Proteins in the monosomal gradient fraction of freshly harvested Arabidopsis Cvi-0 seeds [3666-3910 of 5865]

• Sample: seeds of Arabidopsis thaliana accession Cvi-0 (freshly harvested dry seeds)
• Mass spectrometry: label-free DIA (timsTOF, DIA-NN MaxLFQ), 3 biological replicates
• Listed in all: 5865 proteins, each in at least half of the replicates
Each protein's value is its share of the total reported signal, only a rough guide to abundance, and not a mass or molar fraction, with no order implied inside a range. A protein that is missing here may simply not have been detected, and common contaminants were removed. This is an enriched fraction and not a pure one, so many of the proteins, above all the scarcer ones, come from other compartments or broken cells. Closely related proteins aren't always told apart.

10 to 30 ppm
gene	accession	protein name
AAK6	Q9FJI1	Adenylate kinase isoenzyme 6 homolog
ACR11	Q9FZ47	ACT domain-containing protein ACR11
ACR6	Q9SGA0	ACT domain-containing protein ACR6
AE7	Q9C9G6	Protein AE7
AIR9	F4IIU4	187-kDa microtubule-associated protein AIR9
AOG1	F4KC44	Uncharacterized protein
APK3	Q9SRW7	Adenylyl-sulfate kinase 3
APRF1	Q9LYK6	Protein ANTHESIS POMOTING FACTOR 1
ASA2	P32069	Anthranilate synthase alpha subunit 2, chloroplastic
At1g01170	Q2HIQ2	At1g01170
At1g07310	Q9LNV0	Calcium-dependent lipid-binding (CaLB domain) family protein
At1g11940	Q8GYH0	Core-2/I-branching beta-1,6-N-acetylglucosaminyltransferase family protein
At1g12130	Q9FWW3	Flavin-containing monooxygenase FMO GS-OX-like 6
At1g15060	Q8RX69	Alpha/beta hydrolase family protein
At1g16700	Q9FX83	NADH dehydrogenase [ubiquinone] iron-sulfur protein 8-B, mitochondrial
At1g28030	Q9C7F0	2-oxoglutarate (2OG) and Fe(II)-dependent oxygenase superfamily protein
At1g29060	Q8L9S0	Bet1-like protein At1g29060
At1g29530	Q6NL08	At1g29530
At1g34270	Q9XID1	Exostosin family protein
At1g47570	Q6NL06	At1g47570
At1g49730	Q9FX99	Probable receptor-like protein kinase At1g49730
At1g55090	Q9C723	Glutamine-dependent NAD(+) synthetase
At1g66530	Q9C713	Arginine--tRNA ligase, cytoplasmic
At1g69340	Q94JV1	Appr-1-p processing enzyme family protein
At1g71350	Q0WUR1	Eukaryotic translation initiation factor SUI1 family protein
At1g73240	Q8LAF4	Nucleoporin protein Ndc1-Nup protein
At1g74290	Q9C914	Alpha/beta-Hydrolases superfamily protein
At1g77530	Q9CAQ3	O-methyltransferase family protein
At2g20060	Q8VY61	Large ribosomal subunit protein uL4m
At2g34357	F4IHU8	ARM repeat superfamily protein
At2g35440	Q682E0	Catalytic/ hydrolase
At2g36480	F4IMY0	Pre-mRNA cleavage complex 2 Pcf11-like protein
At2g42710	Q8RWT4	Large ribosomal subunit protein uL1c
At2g47250/At3g62310	O22899	Probable pre-mRNA-splicing factor ATP-dependent RNA helicase DEAH3
At3g04170	Q9M8X3	Germin-like protein subfamily 1 member 3
At3g05100	Q9MAA9	S-adenosyl-L-methionine-dependent methyltransferases superfamily protein
At3g07300	B3H7H1	Translation initiation factor eIF2B subunit beta
At3g23180	Q9LTD0	HR-like lesion-inducing protein
AT3G23760.1	Q8L9Q7	Transferring glycosyl group transferase
At3g52390	F4J6X3	TatD related DNase
At3g61480	A0A1I9LQF4	Quinoprotein amine dehydrogenase, beta chain-like RIC1-like guanyl-nucleotide exchange factor
At4g09150	F4JJB2	T-complex protein 11
At4g09750	Q9SZ91	NAD(P)-binding Rossmann-fold superfamily protein
At4g13720	Q8L968	Inosine triphosphate pyrophosphatase
At4g17270	Q9M0M4	Putative MO25-like protein At4g17270
At4g18530	F4JRK4	Lysine ketoglutarate reductase trans-splicing-like protein, putative (DUF707)
At4g23540	F4JNL5	ARM repeat superfamily protein
At4g29480	Q9M0D5	AT4g29480/F17A13_300
At4g31115	B3H5W4	DUF1997 family protein, putative (DUF1997)
At4g31570	F4JSP7	Nucleoporin
At4g32790	O65522	Exostosin family protein
At5g05210	Q9FLD3	AT5g05210/K2A11_8
At5g06050	Q9FG39	Probable methyltransferase PMT12
At5g23575	Q8VZJ5	AT5g08500/MAH20_6
At5g24810	F4KIJ2	ABC1 family protein
At5g27670	Q94F49	Probable histone H2A.5
At5g47090	Q9LTB9	AT5g47090/K14A3_4
At5g50840	F4KAG0	Alpha-taxilin-like protein
AXL1	Q9ZV69	NEDD8-activating enzyme E1 regulatory subunit AXL
BGAL9	Q9SCV3	Beta-galactosidase 9
BSK2	Q9LS26	Serine/threonine-protein kinase BSK2
BSK5	Q9FIL1	Serine/threonine-protein kinase BSK5
CCH	O82089	Copper transport protein CCH
CDS2	O49639	Phosphatidate cytidylyltransferase 2
CLC-D	P92943	Chloride channel protein CLC-d
COQ5	Q9LVC8	2-methoxy-6-polyprenyl-1,4-benzoquinol methylase, mitochondrial
CRT3	O04153	Calreticulin-3
CRTISO	Q9M9Y8	Prolycopene isomerase, chloroplastic
CSU1	Q9SY88	E3 ubiquitin-protein ligase CSU1
CYP59	Q6Q151	Peptidyl-prolyl cis-trans isomerase CYP59
CYP706A4	Q9STI1	Cytochrome P450, family 706, subfamily A, polypeptide 4
CYP71B5	O65784	Cytochrome P450 71B5
CYP72A15	Q9LUC5	Cytochrome P450 72A15
CYP94D2	Q9LXX7	Cytochrome P450, family 94, subfamily D, polypeptide 2
DER2.1	Q8VZ96	Derlin-2.1
DJA5	Q940V1	AT4g39960/T5J17_130
DJA6	Q9SJZ7	Chaperone protein dnaJ A6, chloroplastic
dl4930w	O23619	SNARE associated Golgi protein family
F18L15.150	Q9SN96	
F18P9_110	Q9M1L0	AT3g42950/F18P9_110
F23O10.17	Q9LDI9	At1g69250
FGT1	F4IF36	Protein FORGETTER 1
FTSHI2	A8MPR5	Probable inactive ATP-dependent zinc metalloprotease FTSHI 2, chloroplastic
GAUT10	Q9SKT6	Probable galacturonosyltransferase 10
GAUT11	Q949Q1	Hexosyltransferase GAUT11
GBPL2	F4ITY5	Guanylate-binding family protein
GGT2	Q680I5	Glutathione hydrolase 2
GSTF10	P42761	Glutathione S-transferase F10
HIL1	A0A1P8B415	Triglyceride lipase
HP30-1	Q9SCK3	Chloroplastic import inner membrane translocase subunit HP30-1
HS1	Q9LUV2	Stress-response A/B barrel domain-containing protein HS1
IMB4	Q8W498	ARM repeat superfamily protein
IMP1B	Q84VZ6	Mitochondrial ATP-independent inner membrane protease subunit 2
IMPDH	P47996	Inosine-5'-monophosphate dehydrogenase 1
IQD28	Q8GZ87	Protein IQ-DOMAIN 28
IQD31	Q8L4D8	Protein IQ-DOMAIN 31
IRX10L	Q940Q8	Probable beta-1,4-xylosyltransferase IRX10L
ISS1	Q9C969	Aromatic aminotransferase ISS1
KLCR3	F4HSX9	Protein KINESIN LIGHT CHAIN-RELATED 3
KMS1	Q5XF36	Vacuole membrane protein KMS1
LHCB6	Q9LMQ2	Chlorophyll a-b binding protein, chloroplastic
LIG1	Q42572	DNA ligase 1
LIP1	Q9C5J9	Small GTPase LIP1
LPEAT1	Q8L7R3	Lysophospholipid acyltransferase LPEAT1
LSG1-1	Q9SHS8	GTPase LSG1-1
MAGL16	Q8VZV6	Alpha/beta-Hydrolases superfamily protein
MEE14	Q9XIM0	CCG-binding protein 1
MJC20.26	Q9FHX0	Prostaglandin E synthase 2
MJE7.7	Q9LV69	FAD-dependent oxidoreductase domain-containing protein 1
MOCS3	Q9ZNW0	Adenylyltransferase and sulfurtransferase MOCS3
MOP9.8	Q9FNF6	Dipeptidyl peptidase IV-like protein
MORF9	Q9LPZ1	Multiple organellar RNA editing factor 9, chloroplastic
MQD19.19	Q9FG81	Aluminum induced protein with YGL and LRDR motifs
MSR1	Q9LU40	Protein MANNAN SYNTHESIS-RELATED 1
MZN1.11	Q9LUZ1	2-oxoglutarate (2OG) and Fe(II)-dependent oxygenase superfamily protein
NCA1	Q9M2V1	Protein NCA1
NLE1	Q9FLX9	Notchless protein homolog
NPF8.3	P46032	Protein NRT1/ PTR FAMILY 8.3
NRPE1	Q5D869	DNA-directed RNA polymerase V subunit 1
NUP43	Q24JJ9	Nuclear pore complex protein NUP43
OS9	Q8GWH3	Protein OS-9 homolog
OSCA2.5	F4JCY2	Hyperosmolality-gated Ca2+ permeable channel 2.5
OVA7	Q8RWT8	Serine--tRNA ligase, chloroplastic/mitochondrial
OXR5	Q9FKA3	TLD-domain containing nucleolar protein
P2	Q39173	NADP-dependent alkenal double bond reductase P2
P23-2	Q6ID70	Co-chaperone protein p23-2
PAH2	Q9FMN2	Phosphatidate phosphatase PAH2
PAI2	Q42527	N-(5'-phosphoribosyl)anthranilate isomerase 2, chloroplastic
PER36	Q9SD46	Peroxidase 36
PER63	Q9FL16	Peroxidase 63
PHYC	P14714	Phytochrome C
PIP2-1	P43286	Aquaporin PIP2-1
PIRL3	Q8W4Q3	Plant intracellular Ras-group-related LRR protein 3
PP2AB2	Q39247	Serine/threonine protein phosphatase 2A 55 kDa regulatory subunit B beta isoform
PRL1	Q42384	Protein pleiotropic regulatory locus 1
PRMT16	Q944R7	Protein arginine N-methyltransferase 1.6
PRT6	F4KCC2	E3 ubiquitin-protein ligase PRT6
PSS1	F4HXY7	CDP-diacylglycerol--serine O-phosphatidyltransferase 1
PTAC6	Q9XI19	PLASTID TRANSCRIPTIONALLY ACTIVE protein 6, chloroplastic
PUR2	P52420	Phosphoribosylamine--glycine ligase, chloroplastic
PVA41	Q1ECE0	Vesicle-associated protein 4-1
PYD2	Q9FMP3	Dihydropyrimidinase
RANBPM	F4HYD7	Ran-binding protein M homolog
REC2	F4JKH6	Protein REDUCED CHLOROPLAST COVERAGE 2
RGTA1	Q8VYB7	Geranylgeranyl transferase type-2 subunit alpha 1
RIBA2	Q6NLQ7	Monofunctional riboflavin biosynthesis protein RIBA 2, chloroplastic
RICE2	Q9FNG3	Protein RISC-INTERACTING CLEARING 3'-5' EXORIBONUCLEASE 2
RNS2	P42814	Ribonuclease 2
rpoC1	P56763	DNA-directed RNA polymerase subunit beta'
rps11	P56802	Small ribosomal subunit protein uS11c
RPS15AD	Q9LX88	Small ribosomal subunit protein uS8x
RPS16-1	O65686	Small ribosomal subunit protein bS16cy
SAT5	Q42538	Serine acetyltransferase 5
SDH6	Q941A6	Succinate dehydrogenase subunit 6, mitochondrial
SIP2-1	Q9M1K3	Probable aquaporin SIP2-1
SQD2	Q8S4F6	Sulfoquinovosyl transferase SQD2
SWEETIE	F4HRS2	Protein SWEETIE
TGD2	Q9LTR2	Protein TRIGALACTOSYLDIACYLGLYCEROL 2, chloroplastic
THH1	Q948R8	Protein TOM THREE HOMOLOG 1
THO3	Q9FKT5	THO complex subunit 3
TOL6	O80910	TOM1-like protein 6
TPR4	Q27GK7	Topless-related protein 4
TRPA1	O22765	Tryptophan synthase alpha chain
TSA1	Q42529	Tryptophan synthase alpha chain, chloroplastic
TT9	Q8W4P9	Protein TRANSPARENT TESTA 9
UBC13	Q42541	Ubiquitin-conjugating enzyme E2 13
UGT76C1	Q9FI99	UDP-glycosyltransferase 76C1
UGT84A3	O23401	UDP-glycosyltransferase 84A3
UPF1	Q9FJR0	Regulator of nonsense transcripts 1 homolog
VLN3	O81645	Villin-3
VPS26C	F4HYH6	Vacuolar protein sorting-associated protein 26C
WDL5	Q94C48	Protein WVD2-like 5
ZDS1	Q38893	Zeta-carotene desaturase, chloroplastic/chromoplastic

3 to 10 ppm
gene	accession	name
ACR3	O49285	ACT domain-containing protein ACR3
AERO2	Q7X9I4	Endoplasmic reticulum oxidoreductin-2
AHA4	Q9SU58	ATPase 4, plasma membrane-type
AP22.27	Q94AH7	PQ-loop repeat family protein / transmembrane family protein
At1g16790	Q6NQG3	At1g16790
At1g29030	Q8GXH2	Apoptosis inhibitory protein 5 (API5)
At1g43190	Q6ICX4	Polypyrimidine tract-binding protein homolog 3
At1g50730	F4I6L0	Uncharacterized protein
At1g65220	Q93ZY6	ARM repeat superfamily protein
At1g65900	Q94A98	At1g65900/F12P19_7
At1g74320	Q8L518	Probable choline kinase 2
At2g16660	Q9SLF1	At2g16660/T24I21.7
At3g01380	A0A1I9LQ21	GPI ethanolamine phosphate transferase 1
At3g04480	F4J3Q1	Diphthine--ammonia ligase
At3g12130	Q9C7C3	Zinc finger CCCH domain-containing protein 36
At3g23175	Q8GYI3	HR-like lesion-inducing protein-like protein
At3g27570	F4IWK4	Sucrase/ferredoxin-like family protein
At3g54290	Q8RWC0	At3g54290
At4g10140	Q9SN29	Transmembrane protein
At4g23930	Q9T0A8	Late embryogenesis abundant (LEA) hydroxyproline-rich glycoprotein family
At4g33500	Q93V88	Probable protein phosphatase 2C 62
At4g33940	Q8L5Z0	ARM repeat superfamily protein
At5g02740	A0JQ00	At5g02740
At5g03610	Q9LZS7	GDSL esterase/lipase At5g03610
At5g08460	Q9FNP2	GDSL esterase/lipase At5g08460
At5g18200	Q9FK51	ADP-glucose phosphorylase
At5g18940	Q8L9L9	At5g18940
ATSYTF	Q93ZM0	AT3g18370/MYF24_8
BCAT2	Q9M439	Branched-chain-amino-acid aminotransferase 2, chloroplastic
BPM4	Q9SRV1	BTB/POZ and MATH domain-containing protein 4
CBL2/CBL3	Q8LAS7	Calcineurin B-like protein 2
CCS	Q9LD47	Copper chaperone for superoxide dismutase, chloroplastic/cytosolic
COB	Q94KT8	Protein COBRA
CTF2A	Q9ZQN9	FAD/NAD(P)-binding oxidoreductase family protein
dl4665w	O23569	L-lactate dehydrogenase
ECAP	Q9M2K5	Uncharacterized protein F9D24.20
ECI1	O04469	Enoyl-CoA delta isomerase 1, peroxisomal
EER5	Q8GWE6	Enhanced ethylene response protein 5
EMB2369	Q9XEA0	Leucine--tRNA ligase, chloroplastic/mitochondrial
ENP1	Q8RWS4	Bystin
ERABP1	P33487	Auxin-binding protein 1
F11F8_28	Q9SF34	Alpha/beta-Hydrolases superfamily protein
FFC	P37107	Signal recognition particle subunit SRP54, chloroplastic
FIM2	O50064	Fimbrin-2
HMGB10	Q9LTT3	High mobility group B protein 10
IYO	Q8GYU3	Transcriptional elongation regulator MINIYO
MSI1	O22467	Histone-binding protein MSI1
NIC1	Q8S8F9	Nicotinamidase 1
NRPA2	F4I366	DNA-directed RNA polymerase I subunit 2
NRT3.1	Q9FGS5	High-affinity nitrate transporter 3.1
ORG4	Q8VY85	OBP3-responsive protein 4 (ORG4)
PAT23	Q3EC11	Probable protein S-acyltransferase 23
PER3	O23044	Peroxidase 3
PGLP2	Q8GWU0	Phosphoglycolate phosphatase 2
SEC5B	F4HWE6	Exocyst complex component SEC5B
SH3P3	Q8L7W0	SH3 domain-containing protein 3
SMC1	Q6Q1P4	Structural maintenance of chromosomes protein 1
SRP-54C	P49967	Signal recognition particle subunit SRP54 3
SS4	Q0WVX5	Probable starch synthase 4, chloroplastic/amyloplastic
SSL7	Q9SD04	Protein STRICTOSIDINE SYNTHASE-LIKE 7
SUB1	Q9LE45	AT4g08810/T32A17_120
SWA1	O82266	Protein SLOW WALKER 1
T32M21_20	Q9LZ83	At5g04420
TET8	Q8S8Q6	Tetraspanin-8
TH2	F4KFT7	Bifunctional TH2 protein, mitochondrial
TPR5	Q5XF05	At1g56440
TRA1B	F4JPL2	Phosphotransferases/inositol or phosphatidylinositol kinase
TTM1	Q9C9B9	Inorganic pyrophosphatase TTM1
UGT85A5	Q9LMF0	UDP-glycosyltransferase 85A5
VCR	Q9LTT9	Varicose-related protein
VSP3	Q9M0F5	Acid phosphatase-like protein
XYLT	Q9LDH0	Beta-1,2-xylosyltransferase